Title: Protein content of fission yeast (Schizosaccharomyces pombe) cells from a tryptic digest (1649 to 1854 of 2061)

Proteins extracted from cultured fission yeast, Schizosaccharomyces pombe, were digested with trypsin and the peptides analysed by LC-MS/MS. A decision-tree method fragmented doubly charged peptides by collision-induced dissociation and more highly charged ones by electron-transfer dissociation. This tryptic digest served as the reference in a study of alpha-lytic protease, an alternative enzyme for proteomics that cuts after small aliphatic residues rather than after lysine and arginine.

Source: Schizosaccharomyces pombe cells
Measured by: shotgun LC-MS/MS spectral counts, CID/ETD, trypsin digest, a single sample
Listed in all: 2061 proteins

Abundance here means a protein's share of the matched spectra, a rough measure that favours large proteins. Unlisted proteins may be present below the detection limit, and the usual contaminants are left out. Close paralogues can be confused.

{"rank": 1649, "gene": "ini1", "protein_name": "Pre-mRNA-splicing factor ini1", "abundance (ppm)": 64}
{"rank": 1650, "gene": "SPAC25B8.08", "protein_name": "Dilute domain-containing protein SPAC25B8.08", "abundance (ppm)": 64}
{"rank": 1651, "gene": "eng1", "protein_name": "Primary septum glucan endo-1,3-beta-D-glucosidase", "abundance (ppm)": 64}
{"rank": 1652, "gene": "SPAC8F11.08c", "protein_name": "Uncharacterized protein C8F11.08c", "abundance (ppm)": 64}
{"rank": 1653, "gene": "SPBC557.02c", "protein_name": "Uncharacterized protein C557.02c", "abundance (ppm)": 64}
{"rank": 1654, "gene": "ctk3", "protein_name": "CTD kinase subunit gamma", "abundance (ppm)": 64}
{"rank": 1655, "gene": "trm1", "protein_name": "tRNA (guanine(26)-N(2))-dimethyltransferase", "abundance (ppm)": 64}
{"rank": 1656, "gene": "SPCC24B10.04", "protein_name": "Uncharacterized protein C24B10.04", "abundance (ppm)": 64}
{"rank": 1657, "gene": "SPBC1683.06c", "protein_name": "Uncharacterized protein C1683.06c", "abundance (ppm)": 64}
{"rank": 1658, "gene": "pcf1", "protein_name": "Chromatin assembly factor 1 subunit A", "abundance (ppm)": 64}
{"rank": 1659, "gene": "SPBC725.05c", "protein_name": "Uncharacterized pyrophosphatase/phosphodiesterase C725.05c", "abundance (ppm)": 64}
{"rank": 1660, "gene": "ndc80", "protein_name": "Kinetochore protein ndc80", "abundance (ppm)": 64}
{"rank": 1661, "gene": "rcl1", "protein_name": "rRNA processing protein rcl1", "abundance (ppm)": 64}
{"rank": 1662, "gene": "stp1", "protein_name": "Low molecular weight phosphotyrosine protein phosphatase", "abundance (ppm)": 64}
{"rank": 1663, "gene": "SPAC4A8.14", "protein_name": "Ribose-phosphate pyrophosphokinase 1", "abundance (ppm)": 64}
{"rank": 1664, "gene": "rpb6", "protein_name": "DNA-directed RNA polymerases I, II, and III subunit RPABC2", "abundance (ppm)": 64}
{"rank": 1665, "gene": "rex2", "protein_name": "Probable oligoribonuclease", "abundance (ppm)": 64}
{"rank": 1666, "gene": "SPCC1442.04c", "protein_name": "Reduced meiotic recombination protein C1442.04c", "abundance (ppm)": 64}
{"rank": 1667, "gene": "SPBC646.07c", "protein_name": "Putative enoyl reductase C646.07c", "abundance (ppm)": 64}
{"rank": 1668, "gene": "med21", "protein_name": "Mediator of RNA polymerase II transcription subunit 21", "abundance (ppm)": 64}
{"rank": 1669, "gene": "SPAC16E8.08", "protein_name": "Uncharacterized protein C16E8.08", "abundance (ppm)": 64}
{"rank": 1670, "gene": "rcf2", "protein_name": "Respiratory supercomplex factor 2 homolog C1565.01", "abundance (ppm)": 64}
{"rank": 1671, "gene": "new2", "protein_name": "Uncharacterized protein new2", "abundance (ppm)": 64}
{"rank": 1672, "gene": "tif223", "protein_name": "Translation initiation factor eIF2B subunit gamma", "abundance (ppm)": 64}
{"rank": 1673, "gene": "mug191", "protein_name": "Meiotically up-regulated gene 191 protein", "abundance (ppm)": 64}
{"rank": 1674, "gene": "zds1", "protein_name": "Protein zds1", "abundance (ppm)": 64}
{"rank": 1675, "gene": "SPAC17A5.13", "protein_name": "GTP cyclohydrolase 1", "abundance (ppm)": 64}
{"rank": 1676, "gene": "SPAC17A2.08c", "protein_name": "Uncharacterized protein C17A2.08c", "abundance (ppm)": 64}
{"rank": 1677, "gene": "exo2", "protein_name": "5'-3' exoribonuclease 1", "abundance (ppm)": 64}
{"rank": 1678, "gene": "SPAP8A3.03", "protein_name": "Uncharacterized zinc transporter P8A3.03", "abundance (ppm)": 64}
{"rank": 1679, "gene": "mef1", "protein_name": "Elongation factor G, mitochondrial", "abundance (ppm)": 64}
{"rank": 1680, "gene": "SPAC890.06", "protein_name": "Probable nucleoporin C890.06", "abundance (ppm)": 64}
{"rank": 1681, "gene": "mug89", "protein_name": "Phospholipid-transporting ATPase accessory subunit mug89", "abundance (ppm)": 64}
{"rank": 1682, "gene": "mug161", "protein_name": "CWF19-like protein mug161", "abundance (ppm)": 64}
{"rank": 1683, "gene": "mra1", "protein_name": "Ribosomal RNA small subunit methyltransferase mra1", "abundance (ppm)": 64}
{"rank": 1684, "gene": "ubp5", "protein_name": "Ubiquitin carboxyl-terminal hydrolase 5", "abundance (ppm)": 64}
{"rank": 1685, "gene": "rrg1", "protein_name": "Protein-lysine N-methyltransferase rrg1", "abundance (ppm)": 64}
{"rank": 1686, "gene": "cpd1", "protein_name": "tRNA (adenine(58)-N(1))-methyltransferase catalytic subunit trm61", "abundance (ppm)": 64}
{"rank": 1687, "gene": "thi4", "protein_name": "Probable thiamine biosynthetic bifunctional enzyme", "abundance (ppm)": 64}
{"rank": 1688, "gene": "dis3", "protein_name": "Exosome complex exonuclease dis3", "abundance (ppm)": 64}
{"rank": 1689, "gene": "SPBC2G5.01", "protein_name": "UPF0674 endoplasmic reticulum membrane protein C2G5.01", "abundance (ppm)": 64}
{"rank": 1690, "gene": "mmi1", "protein_name": "RNA binding exosome specificity factor Mmi1", "abundance (ppm)": 64}
{"rank": 1691, "gene": "SPCC18.17c", "protein_name": "Uncharacterized protein C18.17c", "abundance (ppm)": 64}
{"rank": 1692, "gene": "SPCC594.02c", "protein_name": "Uncharacterized protein C594.02c", "abundance (ppm)": 64}
{"rank": 1693, "gene": "rsm23", "protein_name": "Small ribosomal subunit protein mS29", "abundance (ppm)": 64}
{"rank": 1694, "gene": "ino80", "protein_name": "Chromatin-remodeling ATPase INO80", "abundance (ppm)": 64}
{"rank": 1695, "gene": "rpa49", "protein_name": "DNA-directed RNA polymerase I subunit rpa49", "abundance (ppm)": 64}
{"rank": 1696, "gene": "emc1", "protein_name": "ER membrane protein complex subunit 1", "abundance (ppm)": 64}
{"rank": 1697, "gene": "iwr1", "protein_name": "RNA polymerase II nuclear localization protein iwr1", "abundance (ppm)": 64}
{"rank": 1698, "gene": "nop12", "protein_name": "Nucleolar protein 12", "abundance (ppm)": 64}
{"rank": 1699, "gene": "alg13", "protein_name": "UDP-N-acetylglucosamine transferase subunit alg13", "abundance (ppm)": 64}
{"rank": 1700, "gene": "bud22", "protein_name": "Protein bud22", "abundance (ppm)": 64}
{"rank": 1701, "gene": "rsc4", "protein_name": "Chromatin structure-remodeling complex subunit rsc4", "abundance (ppm)": 64}
{"rank": 1702, "gene": "cms1", "protein_name": "Protein cms1", "abundance (ppm)": 64}
{"rank": 1703, "gene": "SPAC11D3.15", "protein_name": "Uncharacterized protein C11D3.15", "abundance (ppm)": 64}
{"rank": 1704, "gene": "hmg1", "protein_name": "3-hydroxy-3-methylglutaryl-coenzyme A reductase", "abundance (ppm)": 64}
{"rank": 1705, "gene": "SPAC1F7.10", "protein_name": "Uncharacterized protein C1F7.10", "abundance (ppm)": 64}
{"rank": 1706, "gene": "has1", "protein_name": "ATP-dependent RNA helicase has1", "abundance (ppm)": 64}
{"rank": 1707, "gene": "sft1", "protein_name": "Protein transport protein sft1", "abundance (ppm)": 64}
{"rank": 1708, "gene": "tma20", "protein_name": "Translation machinery-associated protein 20", "abundance (ppm)": 64}
{"rank": 1709, "gene": "SPAC3A12.08", "protein_name": "Uncharacterized protein C3A12.08", "abundance (ppm)": 64}
{"rank": 1710, "gene": "mcm5", "protein_name": "DNA replication licensing factor mcm5", "abundance (ppm)": 64}
{"rank": 1711, "gene": "taf8", "protein_name": "Transcription initiation factor TFIID subunit 8", "abundance (ppm)": 64}
{"rank": 1712, "gene": "SPBC651.09c", "protein_name": "RNA polymerase-associated protein C651.09c", "abundance (ppm)": 64}
{"rank": 1713, "gene": "phb2", "protein_name": "Prohibitin-2", "abundance (ppm)": 64}
{"rank": 1714, "gene": "alp14", "protein_name": "Spindle pole body component alp14", "abundance (ppm)": 64}
{"rank": 1715, "gene": "SPCC1620.12c", "protein_name": "Putative GTPase-activating protein C1620.12c", "abundance (ppm)": 64}
{"rank": 1716, "gene": "SPAC3G9.05", "protein_name": "Uncharacterized protein C3G9.05", "abundance (ppm)": 64}
{"rank": 1717, "gene": "utp16", "protein_name": "U3 small nucleolar RNA-associated protein 16", "abundance (ppm)": 64}
{"rank": 1718, "gene": "mis16", "protein_name": "Histone acetyltransferase type B subunit 2", "abundance (ppm)": 64}
{"rank": 1719, "gene": "rsc1", "protein_name": "Chromatin structure-remodeling complex subunit rsc1", "abundance (ppm)": 64}
{"rank": 1720, "gene": "coq7", "protein_name": "5-demethoxyubiquinone hydroxylase, mitochondrial", "abundance (ppm)": 64}
{"rank": 1721, "gene": "exg3", "protein_name": "Glucan 1,3-beta-glucosidase 3", "abundance (ppm)": 64}
{"rank": 1722, "gene": "rrf1", "protein_name": "Putative ribosomal recycling factor, mitochondrial", "abundance (ppm)": 64}
{"rank": 1723, "gene": "SPCC550.11", "protein_name": "Probable importin c550.11", "abundance (ppm)": 64}
{"rank": 1724, "gene": "rhp14", "protein_name": "DNA repair protein rad14", "abundance (ppm)": 64}
{"rank": 1725, "gene": "tam1", "protein_name": "Uncharacterized protein tam1", "abundance (ppm)": 64}
{"rank": 1726, "gene": "uap2", "protein_name": "Splicing factor U2AF-associated protein 2", "abundance (ppm)": 64}
{"rank": 1727, "gene": "fap1", "protein_name": "L-pipecolate oxidase", "abundance (ppm)": 64}
{"rank": 1728, "gene": "rsm25", "protein_name": "Small ribosomal subunit protein mS23", "abundance (ppm)": 64}
{"rank": 1729, "gene": "lip5", "protein_name": "Lipoyl synthase, mitochondrial", "abundance (ppm)": 64}
{"rank": 1730, "gene": "mug151", "protein_name": "Meiotically up-regulated gene 151 protein", "abundance (ppm)": 64}
{"rank": 1731, "gene": "SPCC191.08", "protein_name": "LTO1 family protein C191.08", "abundance (ppm)": 64}
{"rank": 1732, "gene": "SPAC1782.03", "protein_name": "Uncharacterized protein C1782.03", "abundance (ppm)": 64}
{"rank": 1733, "gene": "SPCC1442.02", "protein_name": "UPF0649 protein C1442.02", "abundance (ppm)": 64}
{"rank": 1734, "gene": "ibp1", "protein_name": "Dual specificity phosphatase ibp1", "abundance (ppm)": 64}
{"rank": 1735, "gene": "SPBPB7E8.02", "protein_name": "Uncharacterized protein PB7E8.02", "abundance (ppm)": 64}
{"rank": 1736, "gene": "SPAPB1A10.05", "protein_name": "Uncharacterized protein PB1A10.05", "abundance (ppm)": 64}
{"rank": 1737, "gene": "dsc3", "protein_name": "DSC E3 ubiquitin ligase complex subunit 3", "abundance (ppm)": 64}
{"rank": 1738, "gene": "SPAC1142.04", "protein_name": "Uncharacterized NOC2 family protein C1142.04", "abundance (ppm)": 64}
{"rank": 1739, "gene": "apm1", "protein_name": "AP-1 complex subunit mu-1", "abundance (ppm)": 64}
{"rank": 1740, "gene": "pnc1", "protein_name": "Nicotinamidase", "abundance (ppm)": 64}
{"rank": 1741, "gene": "dhd1", "protein_name": "Probable D-xylose 1-dehydrogenase (NADP(+))", "abundance (ppm)": 64}
{"rank": 1742, "gene": "rpl42", "protein_name": "Large ribosomal subunit protein eL42", "abundance (ppm)": 64}
{"rank": 1743, "gene": "puf6", "protein_name": "Pumilio homology domain family member 6", "abundance (ppm)": 64}
{"rank": 1744, "gene": "mug58", "protein_name": "Uncharacterized kinase mug58", "abundance (ppm)": 64}
{"rank": 1745, "gene": "SPAC8E11.04c", "protein_name": "Acyl-protein thioesterase 1", "abundance (ppm)": 64}
{"rank": 1746, "gene": "cwf25", "protein_name": "Pre-mRNA-splicing factor cwf25", "abundance (ppm)": 64}
{"rank": 1747, "gene": "rps1202", "protein_name": "Small ribosomal subunit protein eS12B", "abundance (ppm)": 51}
{"rank": 1748, "gene": "tif412", "protein_name": "ATP-dependent RNA helicase fal1", "abundance (ppm)": 51}
{"rank": 1749, "gene": "fft2", "protein_name": "ATP-dependent helicase fft2", "abundance (ppm)": 51}
{"rank": 1750, "gene": "coa3", "protein_name": "Cytochrome c oxidase assembly factor 3, mitochondrial", "abundance (ppm)": 51}
{"rank": 1751, "gene": "new16", "protein_name": "Cytochrome c oxidase subunit 6B-like protein new16", "abundance (ppm)": 51}
{"rank": 1752, "gene": "mrd1", "protein_name": "Multiple RNA-binding domain-containing protein 1", "abundance (ppm)": 51}
{"rank": 1753, "gene": "SPAC23D3.17", "protein_name": "Uncharacterized protein C23D3.17", "abundance (ppm)": 51}
{"rank": 1754, "gene": "rsa3", "protein_name": "Ribosome assembly protein 3", "abundance (ppm)": 51}
{"rank": 1755, "gene": "mhf2", "protein_name": "Inner kinetochore subunit mhf2", "abundance (ppm)": 51}
{"rank": 1756, "gene": "pmp31", "protein_name": "Plasma membrane proteolipid 31", "abundance (ppm)": 51}
{"rank": 1757, "gene": "erg28", "protein_name": "Ergosterol biosynthetic protein 28", "abundance (ppm)": 51}
{"rank": 1758, "gene": "coq11", "protein_name": "Ubiquinone biosynthesis protein coq11, mitochondrial", "abundance (ppm)": 51}
{"rank": 1759, "gene": "vcx1", "protein_name": "Vacuolar calcium ion transporter", "abundance (ppm)": 51}
{"rank": 1760, "gene": "SPBC18E5.01", "protein_name": "Uncharacterized protein C18E5.01", "abundance (ppm)": 51}
{"rank": 1761, "gene": "sep1", "protein_name": "Forkhead protein sep1", "abundance (ppm)": 51}
{"rank": 1762, "gene": "nep1", "protein_name": "NEDD8-specific protease 1", "abundance (ppm)": 51}
{"rank": 1763, "gene": "fcf2", "protein_name": "rRNA-processing protein fcf2", "abundance (ppm)": 51}
{"rank": 1764, "gene": "bpl1", "protein_name": "Biotin--protein ligase", "abundance (ppm)": 51}
{"rank": 1765, "gene": "SPAC2F3.16", "protein_name": "Uncharacterized RING finger protein C2F3.16", "abundance (ppm)": 51}
{"rank": 1766, "gene": "vps28", "protein_name": "Vacuolar protein sorting-associated protein 28 homolog", "abundance (ppm)": 51}
{"rank": 1767, "gene": "use1", "protein_name": "Protein transport protein use1", "abundance (ppm)": 51}
{"rank": 1768, "gene": "mrps28", "protein_name": "Small ribosomal subunit protein uS15m", "abundance (ppm)": 51}
{"rank": 1769, "gene": "prl65", "protein_name": "Putative primary metabolism protein prl65", "abundance (ppm)": 51}
{"rank": 1770, "gene": "iec5", "protein_name": "INO80 complex subunit 5", "abundance (ppm)": 51}
{"rank": 1771, "gene": "hrp3", "protein_name": "Chromodomain helicase hrp3", "abundance (ppm)": 51}
{"rank": 1772, "gene": "cps3", "protein_name": "Protein cps3", "abundance (ppm)": 51}
{"rank": 1773, "gene": "spo14", "protein_name": "Membrane glycoprotein spo14", "abundance (ppm)": 51}
{"rank": 1774, "gene": "cwf4", "protein_name": "Pre-mRNA-splicing factor cwf4", "abundance (ppm)": 51}
{"rank": 1775, "gene": "rfc2", "protein_name": "Replication factor C subunit 2", "abundance (ppm)": 51}
{"rank": 1776, "gene": "drs1", "protein_name": "ATP-dependent RNA helicase drs1", "abundance (ppm)": 51}
{"rank": 1777, "gene": "utp11", "protein_name": "Probable U3 small nucleolar RNA-associated protein 11", "abundance (ppm)": 51}
{"rank": 1778, "gene": "mrp5", "protein_name": "Small ribosomal subunit protein uS5m", "abundance (ppm)": 51}
{"rank": 1779, "gene": "gpi17", "protein_name": "GPI transamidase component PIG-S homolog", "abundance (ppm)": 51}
{"rank": 1780, "gene": "pnn1", "protein_name": "Pinin homolog 1", "abundance (ppm)": 51}
{"rank": 1781, "gene": "rpa2", "protein_name": "Probable DNA-directed RNA polymerase I subunit RPA2", "abundance (ppm)": 51}
{"rank": 1782, "gene": "vps45", "protein_name": "Vacuolar protein sorting-associated protein 45", "abundance (ppm)": 51}
{"rank": 1783, "gene": "SPAC922.07c", "protein_name": "Putative aldehyde dehydrogenase-like protein C922.07c", "abundance (ppm)": 51}
{"rank": 1784, "gene": "mtr1", "protein_name": "Ribosome quality control complex subunit 2", "abundance (ppm)": 51}
{"rank": 1785, "gene": "sgf29", "protein_name": "SAGA complex subunit Sgf29", "abundance (ppm)": 51}
{"rank": 1786, "gene": "pvg3", "protein_name": "Beta-1,3-galactosyltransferase pvg3", "abundance (ppm)": 51}
{"rank": 1787, "gene": "SPAC227.15", "protein_name": "Uncharacterized protein C227.15", "abundance (ppm)": 51}
{"rank": 1788, "gene": "rib5", "protein_name": "Riboflavin synthase", "abundance (ppm)": 51}
{"rank": 1789, "gene": "arm1", "protein_name": "N-terminal acetyltransferase B complex subunit arm1", "abundance (ppm)": 51}
{"rank": 1790, "gene": "top2", "protein_name": "DNA topoisomerase 2", "abundance (ppm)": 51}
{"rank": 1791, "gene": "sir2", "protein_name": "NAD-dependent histone deacetylase sir2", "abundance (ppm)": 51}
{"rank": 1792, "gene": "ppr8", "protein_name": "Pentatricopeptide repeat-containing protein 8, mitochondrial", "abundance (ppm)": 51}
{"rank": 1793, "gene": "SPBC1773.06c", "protein_name": "Zinc-type alcohol dehydrogenase-like protein C1773.06c", "abundance (ppm)": 51}
{"rank": 1794, "gene": "dri1", "protein_name": "RNA-binding protein involved in heterochromatin assembly dri1", "abundance (ppm)": 51}
{"rank": 1795, "gene": "ptr1", "protein_name": "E3 ubiquitin-protein ligase ptr1", "abundance (ppm)": 51}
{"rank": 1796, "gene": "trm4b", "protein_name": "Multisite-specific tRNA:(cytosine-C(5))-methyltransferase trm4b", "abundance (ppm)": 51}
{"rank": 1797, "gene": "rrp17", "protein_name": "Ribosomal RNA-processing protein 17", "abundance (ppm)": 51}
{"rank": 1798, "gene": "spp42", "protein_name": "Pre-mRNA-splicing factor spp42", "abundance (ppm)": 51}
{"rank": 1799, "gene": "uba2", "protein_name": "Ubiquitin-activating enzyme E1-like", "abundance (ppm)": 51}
{"rank": 1800, "gene": "his7", "protein_name": "Histidine biosynthesis bifunctional protein his7", "abundance (ppm)": 51}
{"rank": 1801, "gene": "SPBC11C11.10", "protein_name": "tRNA pseudouridine synthase 4", "abundance (ppm)": 51}
{"rank": 1802, "gene": "nta1", "protein_name": "Protein N-terminal amidase", "abundance (ppm)": 51}
{"rank": 1803, "gene": "ump1", "protein_name": "Probable proteasome maturation factor ump1", "abundance (ppm)": 51}
{"rank": 1804, "gene": "adn3", "protein_name": "Adhesion defective protein 3", "abundance (ppm)": 51}
{"rank": 1805, "gene": "hbs1", "protein_name": "Elongation factor 1 alpha-like protein", "abundance (ppm)": 51}
{"rank": 1806, "gene": "mug135", "protein_name": "Meiotically up-regulated gene 135 protein", "abundance (ppm)": 51}
{"rank": 1807, "gene": "stt3", "protein_name": "Dolichyl-diphosphooligosaccharide--protein glycosyltransferase subunit stt3", "abundance (ppm)": 51}
{"rank": 1808, "gene": "pus1", "protein_name": "tRNA pseudouridine synthase 1", "abundance (ppm)": 51}
{"rank": 1809, "gene": "SPCC757.04", "protein_name": "Uncharacterized transcriptional regulatory protein C757.04", "abundance (ppm)": 51}
{"rank": 1810, "gene": "chr3", "protein_name": "Chitin synthase regulatory factor 3", "abundance (ppm)": 51}
{"rank": 1811, "gene": "tfb1", "protein_name": "General transcription and DNA repair factor IIH subunit tfb1", "abundance (ppm)": 51}
{"rank": 1812, "gene": "jmj4", "protein_name": "JmjC domain-containing protein 4", "abundance (ppm)": 51}
{"rank": 1813, "gene": "Ess1", "protein_name": "UPF0587 protein C2D10.03c", "abundance (ppm)": 51}
{"rank": 1814, "gene": "SPBP8B7.31", "protein_name": "HAD-like hydrolase superfamily protein P8B7.31", "abundance (ppm)": 51}
{"rank": 1815, "gene": "SPBC428.10", "protein_name": "Uncharacterized protein C428.10", "abundance (ppm)": 51}
{"rank": 1816, "gene": "rhb1", "protein_name": "GTP-binding protein rhb1", "abundance (ppm)": 51}
{"rank": 1817, "gene": "SPAC22H12.03", "protein_name": "Abhydrolase domain-containing protein C22H12.03", "abundance (ppm)": 51}
{"rank": 1818, "gene": "coq4", "protein_name": "Ubiquinone biosynthesis protein coq4, mitochondrial", "abundance (ppm)": 51}
{"rank": 1819, "gene": "SPBC1773.01", "protein_name": "Uncharacterized WD repeat-containing protein C1773.01", "abundance (ppm)": 51}
{"rank": 1820, "gene": "mug166", "protein_name": "Meiotically up-regulated gene 166 protein", "abundance (ppm)": 51}
{"rank": 1821, "gene": "erg27", "protein_name": "3-keto-steroid reductase erg27", "abundance (ppm)": 51}
{"rank": 1822, "gene": "SPBC83.10", "protein_name": "UPF0620 protein C83.10", "abundance (ppm)": 51}
{"rank": 1823, "gene": "SPBC29A3.06", "protein_name": "Probable U3 small nucleolar RNA-associated protein 18", "abundance (ppm)": 51}
{"rank": 1824, "gene": "SPAC186.03/SPBPB21E7.09", "protein_name": "Probable L-asparaginase 1", "abundance (ppm)": 51}
{"rank": 1825, "gene": "SPBC3D6.12", "protein_name": "Uncharacterized WD repeat-containing protein C3D6.12", "abundance (ppm)": 51}
{"rank": 1826, "gene": "ups1", "protein_name": "Uroporphyrinogen-III synthase", "abundance (ppm)": 51}
{"rank": 1827, "gene": "hmt1", "protein_name": "Heavy metal tolerance protein", "abundance (ppm)": 51}
{"rank": 1828, "gene": "SPAC2F7.07c", "protein_name": "Uncharacterized protein C2F7.07c", "abundance (ppm)": 51}
{"rank": 1829, "gene": "btb2", "protein_name": "BTB/POZ domain-containing protein 2", "abundance (ppm)": 51}
{"rank": 1830, "gene": "SPCC663.13c", "protein_name": "Uncharacterized N-acetyltransferase C663.13c", "abundance (ppm)": 51}
{"rank": 1831, "gene": "SPAC16C9.01c", "protein_name": "Uncharacterized protein C16C9.01c", "abundance (ppm)": 51}
{"rank": 1832, "gene": "pex13", "protein_name": "Peroxisomal membrane protein pex13", "abundance (ppm)": 51}
{"rank": 1833, "gene": "sec62", "protein_name": "Translocation protein sec62", "abundance (ppm)": 51}
{"rank": 1834, "gene": "imp3", "protein_name": "U3 small nucleolar ribonucleoprotein protein imp3", "abundance (ppm)": 51}
{"rank": 1835, "gene": "SPAC19G12.05", "protein_name": "Uncharacterized mitochondrial carrier C19G12.05", "abundance (ppm)": 51}
{"rank": 1836, "gene": "srp102", "protein_name": "Signal recognition particle receptor subunit beta", "abundance (ppm)": 51}
{"rank": 1837, "gene": "yih1", "protein_name": "Protein IMPACT homolog", "abundance (ppm)": 51}
{"rank": 1838, "gene": "elp3", "protein_name": "Elongator complex protein 3", "abundance (ppm)": 51}
{"rank": 1839, "gene": "SPCC1672.01", "protein_name": "Probable histidinol-phosphatase", "abundance (ppm)": 51}
{"rank": 1840, "gene": "spt20", "protein_name": "SAGA complex subunit Spt20", "abundance (ppm)": 51}
{"rank": 1841, "gene": "sec11", "protein_name": "Signal peptidase complex catalytic subunit sec11", "abundance (ppm)": 51}
{"rank": 1842, "gene": "atg3", "protein_name": "Autophagy-related protein 3", "abundance (ppm)": 51}
{"rank": 1843, "gene": "ctf1", "protein_name": "Cleavage and termination factor 1", "abundance (ppm)": 51}
{"rank": 1844, "gene": "ppk30", "protein_name": "Serine/threonine-protein kinase ppk30", "abundance (ppm)": 51}
{"rank": 1845, "gene": "SPBC36.03c", "protein_name": "Uncharacterized transporter C36.03c", "abundance (ppm)": 51}
{"rank": 1846, "gene": "cog2", "protein_name": "Conserved oligomeric Golgi complex subunit 2", "abundance (ppm)": 51}
{"rank": 1847, "gene": "ppp1", "protein_name": "Pescadillo homolog", "abundance (ppm)": 51}
{"rank": 1848, "gene": "rfc1", "protein_name": "Replication factor C subunit 1", "abundance (ppm)": 51}
{"rank": 1849, "gene": "sad1", "protein_name": "Spindle pole body-associated protein sad1", "abundance (ppm)": 51}
{"rank": 1850, "gene": "usp108", "protein_name": "U1 snRNP-associated protein usp108", "abundance (ppm)": 51}
{"rank": 1851, "gene": "ucp6", "protein_name": "UBA domain-containing protein 6", "abundance (ppm)": 51}
{"rank": 1852, "gene": "grx3", "protein_name": "Monothiol glutaredoxin-3", "abundance (ppm)": 51}
{"rank": 1853, "gene": "vps17", "protein_name": "Vacuolar protein sorting-associated protein 17", "abundance (ppm)": 51}
{"rank": 1854, "gene": "med6", "protein_name": "Mediator of RNA polymerase II transcription subunit 6", "abundance (ppm)": 51}